## Mus musculus Trpv2 (Transient receptor potential cation channel subfamily V member 2) [Q9WTR1]

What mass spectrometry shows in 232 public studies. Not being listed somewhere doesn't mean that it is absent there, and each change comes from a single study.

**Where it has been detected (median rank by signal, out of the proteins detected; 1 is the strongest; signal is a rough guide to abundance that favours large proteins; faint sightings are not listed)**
• liver-recruited macrophages	#590 of 4600 (1 study)
• alveolar macrophages	#780 of 4000 (1 study)
• spinal cord macrophages	#1100 of 8400 (1 study)
• bone marrow-derived dendritic cells	#750 of 2900 (2 studies, 720 to 770)
• bone marrow-derived macrophages (Mus musculus with Mycobacterium avium)	#660 of 2100 (1 study)
• bone marrow-derived dendritic cells (Mus musculus with Murine coronavirus)	#780 of 2600 (1 study)
• γδT17 cells	#1300 of 6100 (1 study)
• IMG microglial cells	#1500 of 7700 (2 studies, 1300 to 1600)
• natural killer cells	#1200 of 4600 (2 studies, 900 to 1500)
• cytotoxic T cells	#1400 of 6600 (5 studies, 1200 to 1800)
• Hoxb8-derived macrophages	#1300 of 5100 (2 studies, 1100 to 1400)
• RAW264.7 cells	#1300 of 5300 (3 studies, 1300 to 2200)
• cultured microglia	#1600 of 7000 (1 study)
• bone marrow-derived macrophages	#1200 of 3600 (13 studies, middle half 990 to 1200)
• osteoclasts	#1200 of 3400 (1 study)
• preosteoclasts	#1700 of 5600 (1 study)
• MutuDC cells	#1900 of 6400 (1 study)
• immortalized bone marrow-derived macrophages	#1700 of 5100 (3 studies, 1600 to 2700)
• lung neutrophils	#1600 of 4200 (1 study)
• splenic red pulp macrophages	#2100 of 6400 (1 study)
• Y1 cells	#1500 of 3400 (1 study)
• Th17 cells	#2100 of 6000 (1 study)
• ML-1 cells	#2400 of 7000 (1 study)
• mast cells	#2300 of 6600 (1 study)
• thalamus	#2800 of 8800 (1 study)
• BV-2 cells	#2300 of 6100 (4 studies, 1400 to 2900)
• prefrontal cortex	#2200 of 5600 (4 studies, 1800 to 2600)
• J774A.1 cells	#2300 of 5900 (1 study)
• B16 cells	#2200 of 5600 (1 study)
• Th2 cells	#2600 of 7200 (2 studies, 2300 to 2800)
• lung tumor	#2300 of 5500 (1 study)
• lymph node fibroblastic reticular cells	#1600 of 2800 (1 study)
• B cells	#2400 of 6000 (3 studies, 2300 to 2400)
• bone marrow inflammatory monocytes	#2500 of 6700 (1 study)
• Ba/F3 cells	#2200 of 4900 (1 study)
• visceral adipose tissue	#2900 of 8700 (1 study)
• reticulocytes	#1600 of 2700 (1 study)
• Neuro-2a cells	#2700 of 7200 (2 studies, 2600 to 2900)
• cerebral cortex	#2600 of 6300 (11 studies, middle half 1900 to 3100)
• activated T cells	#1600 of 2300 (1 study)
• T cells	#2800 of 6800 (2 studies, 2200 to 3300)
• CD8+ T cells	#2800 of 6700 (12 studies, middle half 2200 to 3400)
• immortalized macrophages	#2400 of 4900 (1 study)
• gonadal white adipocytes	#3000 of 7600 (1 study)
• cultured hippocampal neurons	#2300 of 4400 (1 study)
• Hoxb8-derived neutrophils	#2200 of 3900 (1 study)
• blood myeloid cells	#2700 of 6000 (1 study)
• N9 microglia	#2800 of 6300 (1 study)
• BMA3.1A7 cells	#2700 of 5500 (1 study)
• activated B cells	#3200 of 7800 (2 studies, 2200 to 4100)
• microglia	#2800 of 6100 (8 studies, middle half 2000 to 3600)
• spleen	#3000 of 7000 (10 studies, middle half 2500 to 3600)
• striatum	#2800 of 6100 (6 studies, 2500 to 4300)
• thoracic aorta	#3300 of 7900 (1 study)
• naive CD4+ T cells	#2300 of 3800 (1 study)
• hippocampal neurons	#3300 of 8000 (1 study)
• subcutaneous adipose tissue	#3500 of 8700 (1 study)
• hypothalamus	#3000 of 6300 (5 studies, 2700 to 3500)
• circle of Willis	#2400 of 4000 (1 study)
• T-cell blasts	#2500 of 4100 (1 study)
• brain	#3000 of 6000 (27 studies, middle half 2400 to 3400)
• lymph node T cells	#3300 of 7000 (1 study)
• spleen B cells	#3000 of 5900 (2 studies, 3000 to 3100)
• corpus callosum	#2800 of 5100 (2 studies, 2600 to 3100)
• activated splenocytes	#2900 of 5000 (1 study)
• bone marrow monocytes	#2600 of 4100 (1 study)
• B16-F10 cells	#3600 of 7400 (1 study)
• thymus	#3700 of 7800 (3 studies, 1900 to 4100)
• dorsal root ganglion	#3800 of 7900 (3 studies, 3000 to 4000)
• hippocampus	#3200 of 5600 (16 studies, middle half 2800 to 3300)
• naive CD8+ T cells	#3000 of 4700 (2 studies, 2800 to 3200)
• bone marrow	#3800 of 7600 (2 studies, 3300 to 4400)
• CD4+ T cells	#3700 of 7100 (6 studies, 2700 to 4500)
• hematopoietic progenitor cells	#3600 of 6600 (1 study)
• brain endothelial cells	#3700 of 6400 (2 studies, 3600 to 3800)
• liver	#4200 of 8100 (2 studies, 2800 to 5500)
• activated CD4+ T cells	#3300 of 4800 (1 study)
• MIN6 cells	#4300 of 8300 (1 study)
• sciatic nerve	#4000 of 7000 (3 studies, 3900 to 4500)
• cancer-associated fibroblasts	#3500 of 5500 (1 study)
• cortex	#3500 of 5400 (2 studies, 2500 to 4600)
• lung	#3900 of 6600 (6 studies, 3300 to 5400)
• embryonic fibroblasts	#4500 of 8800 (1 study)
• primary neurons	#4700 of 9200 (1 study)
• marginal zone B cells	#3400 of 4900 (1 study)
• splenic marginal zone B cells	#3400 of 4900 (1 study)
• cortical astrocytes	#4100 of 6500 (1 study)
• gonadal adipose tissue	#4100 of 6400 (1 study)
• AML cells	#3800 of 5600 (1 study)
• stomach	#4500 of 7400 (2 studies, 4300 to 4600)
• brown adipose tissue	#4600 of 7900 (1 study)
• kidney	#4800 of 8200 (2 studies, 3800 to 5800)
• retina	#4800 of 7700 (1 study)
• cortical neurons	#5100 of 8600 (1 study)
• cerebellum	#4600 of 6900 (3 studies, 3600 to 4600)
• colon	#6100 of 9400 (2 studies, 5800 to 6400)

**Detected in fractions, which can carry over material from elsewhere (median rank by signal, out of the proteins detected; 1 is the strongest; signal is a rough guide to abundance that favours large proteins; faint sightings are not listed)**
• M1 myeloid leukemia cells, cell surface	#49 of 800 (1 study)
• bone marrow-derived macrophages, phagosomes	#120 of 2100 (1 study)
• splenic dendritic cells, plasma membrane	#120 of 1400 (1 study)
• COPI vesicles	#110 of 560 (1 study)
• MH-S cells, extracellular vesicles	#380 of 4300 (1 study)
• placenta, extracellular vesicles	#230 of 1200 (1 study)
• T-cell blasts, T-cell immunological synaptosomes	#380 of 3300 (1 study)
• spleen, integral membranes	#380 of 2200 (1 study)
• brain and spinal cord, myelin	#680 of 4400 (1 study)
• bone marrow-derived dendritic cells, phagosomes	#490 of 2300 (1 study)
• bone marrow, membranes	#1100 of 8500 (1 study)
• RAW264.7 cells, phagosomes	#670 of 2800 (1 study)
• brain, membranes	#890 of 4300 (2 studies, 880 to 900)
• cerebral cortex, synaptoneurosomes	#1300 of 8600 (1 study)
• T-cell blasts, exosomes	#800 of 3100 (1 study)
• striatum, synaptosomes	#2200 of 7800 (1 study)

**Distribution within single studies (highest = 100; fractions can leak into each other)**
• cultured microglia 100, BV-2 cells 45, microglia 11
• brain 100, liver 30, kidney 27
• brain 100, spleen 76, bone marrow 70, lung 58, down to large intestine 31
• dorsal spinal cord 100, dorsal root ganglion 72, sciatic nerve 60, paw skin 31

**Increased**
• primary B cells from mouse lymph nodes, activated in culture; rapamycin vs no rapamycin, both with anti-IgM + anti-CD40 + IL-4: 2.4x (n=3)
• cytoplasmic fraction of bone marrow cells from INR leukemic mice co-cultured with bone marrow endothelial cells; Compound 27 Elovl1 inhibitor (5 days) vs vehicle: 2.3x (n=3)
• membrane fraction of bone marrow cells from INR leukemic mice co-cultured with bone marrow endothelial cells; Compound 27 Elovl1 inhibitor (7 days) vs vehicle: 1.8x (n=3)
• sorted CD45-intermediate B220-intermediate IgM-negative pro- and pre-B cell precursors from bone marrow of mice; leukemia with heterozygous mutant IL7R vs control pro/pre-B cells: 1.8x (n=3)
• brain of C57BL/6J mice; 4 weeks vs 1 week of age: 1.7x (n=9)
• mouse CD8 T cells activated and expanded in culture for 8 days; Dot1l knockout vs wild type: 1.5x (n=4)
• epididymal visceral white adipose tissue of mice; 8 weeks high-fat diet vs 8 weeks regular chow: 7.6x (n=5)
• epididymal visceral white adipose tissue of mice; 4 weeks high-fat diet then 4 weeks chow vs 8 weeks regular chow: 8.1x (n=5)
• medium conditioned for 24 h by gonadal white adipose tissue adipocytes from high-fat-diet-fed mice; medium from Atg7 knockout adipocytes vs medium from wild type adipocytes, both on high-fat diet: 1.7x (n=4)
• neutrophils differentiated from mouse Hoxb8 cells for 4 days vs mouse Hoxb8 cell-derived progenitors, before differentiation; day 4 neutrophils vs day 0 progenitors, control cells: 10x (n=3)
• leukemia stem cell-enriched GFP+Kit+ bone marrow cells from mice transplanted with LSK cells transduced with an oncogene; AML1-ETO-driven vs MLL-AF9-driven leukemia: 3.1x (n=4)
• liver of mice; CDAHFD vs regular chow: 1.7x (n=6)
• liver of mice; 2% cholesterol vs none, both Coasy ASO on CDAHFD: 1.5x (n=6)
• MutuDC dendritic cell line from mouse; bafilomycin A1 vs mock: 1.6x (n=3)
• primary myoblasts isolated from mouse gastrocnemius muscle and expanded in culture; ERK inhibitor (24 h) vs DMSO: quantified only in ERK inhibitor (n=3)
• phagosomes isolated from RAW264.7 mouse macrophages; IFN-γ activation vs resting: 2x (n=3)
• sciatic nerve of 12-week-old female mice; spared nerve injury vs sham surgery, 7 days after: 1.5x (n=6)
• sciatic nerve of 4-week-old female mice; spared nerve injury vs sham surgery, 7 days after: 1.6x (n=6)
• sciatic nerve of 4-week-old male mice; spared nerve injury vs sham surgery, 7 days after: 1.6x (n=6)
• back skin of adult mice; imiquimod with vehicle gel vs vehicle gel only: 1.6x (n=6)

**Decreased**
• primary B cells from mouse lymph nodes; activated vs naive: 1.7x (n=3)
• splenic CD23+ B cells from mice, purified and stimulated in vitro; TLR9 ligand added vs none, in wild-type B cells stimulated with anti-IgM and anti-CD40: 1.4x (n=4)
• splenic CD23+ B cells from mice, purified and stimulated in vitro; TLR9 ligand added vs none, in Rock1 knockout B cells stimulated with anti-IgM and anti-CD40: 1.5x (n=4)
• B cells purified from lymph nodes of adult C57BL/6 mice; anti-IgM + anti-CD40 (40 h) vs naive: 1.7x (n=3)
• bone marrow-derived macrophages from mice; LPS (24 h) vs untreated, wild type: 1.7x (n=3)
• CD8+ T cells from mouse spleen expanded ex vivo; CpG ODN 1668 vs vehicle control: 1.7x (n=5)
• CD8+ T cells from wild-type mice; CD3/CD28 stimulation for 48 h vs not stimulated, Foxk1 knockout: 2x (n=4)
• immortalized bone-marrow-derived macrophages from mice; Pam3CSK4 (100 ng/mL, 6 h) vs untreated: 2.2x (n=3)
• immortalized bone-marrow-derived macrophages from mice; extracellular Kdo2-lipid A (1 ng/mL, 24 h) vs untreated: 3.8x (n=3)
• immortalized bone-marrow-derived macrophages from mice; transfected Kdo2-lipid A (1 ng/mL, 24 h) vs untreated: 2.1x (n=3)
• immortalized bone-marrow-derived macrophages from mice; Pam3CSK4 priming then transfected Kdo2-lipid A vs untreated: 2.8x (n=3)
• immortalized bone-marrow-derived macrophages from mice; Pam3CSK4 priming then transfected lipid IVa vs untreated: 2.7x (n=3)

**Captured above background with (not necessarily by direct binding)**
• immunoprecipitates from mouse hippocampus; anti-CAMKV IP vs no-antibody control: quantified only in anti-CAMKV (n=2)
• immunoprecipitates from mouse hippocampus extract; anti-α1 IP vs anti-Gria2/3 control IP: quantified only in Hc α1 IP (n=4)
• acyl-biotin exchange pull-downs from immortalized mouse bone marrow-derived macrophages; hydroxylamine-treated vs no-hydroxylamine control, untreated cells: 6.5x (n=3)
• acyl-biotin exchange pull-downs from immortalized mouse bone marrow-derived macrophages; hydroxylamine-treated vs no-hydroxylamine control, LPS-stimulated cells: 5.9x (n=3)

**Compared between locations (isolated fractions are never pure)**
• Mus musculus; cranial vs spinal motor neurons, both untreated at 0 h: 2x higher (n=2)
• Mus musculus; kidney vs brain: 3.7x lower (n=2)
• Mus musculus; liver vs brain: 3.3x lower (n=2)
• Mus musculus T-cell blasts; TIS vs parental cell lysate: 36x higher (n=3)
• Mus musculus T-cell blasts; exosomes vs parental cell lysate: 17x higher (n=3)
• Mus musculus T-cell blasts; TIS vs parental cell lysate: 17x higher (n=3)
• Mus musculus T-cell blasts; exosomes vs parental cell lysate: 25x higher (n=3)
• Mus musculus T-cell blasts; CD8+ vs CD4+ T-cell blast lysate: 2.2x higher (n=3)

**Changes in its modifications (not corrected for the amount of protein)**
• S15 phosphorylation (Q9WTR1): mouse Ba/F3 pro-B cells expressing JAK2; JAK2 V617F vs wild-type JAK2, both untreated: 1.7x lower (n=4)
• S15 phosphorylation (Q9WTR1): mouse Ba/F3 pro-B cells expressing JAK2; ruxolitinib and EPO vs EPO alone, wild-type JAK2: 1.5x higher (n=4)
• S15 phosphorylation (Q9WTR1): hippocampus of adult male C57BL/6N mice; pilocarpine-induced status epilepticus vs mock treatment, both 4 h after, diazepam given to both: 1.3x higher (n=4)
• S47 phosphorylation (Q9WTR1): mouse Ba/F3 pro-B cells expressing JAK2; JAK2 V617F vs wild-type JAK2, both untreated: 2.4x lower (n=4)
• S47 phosphorylation (Q9WTR1): mouse Ba/F3 cells expressing FLT3-ITD with the insertion in the juxtamembrane domain; quizartinib (24 h) vs untreated: 1.5x lower (n=4)
• S743 phosphorylation (Q9WTR1): mouse Ba/F3 pro-B cells expressing JAK2; JAK2 V617F vs wild-type JAK2, both untreated: 6.2x lower (n=4)
• S743 phosphorylation (Q9WTR1): mouse Ba/F3 cells expressing FLT3-ITD with the insertion in the juxtamembrane domain; quizartinib (24 h) vs untreated: 2x higher (n=4)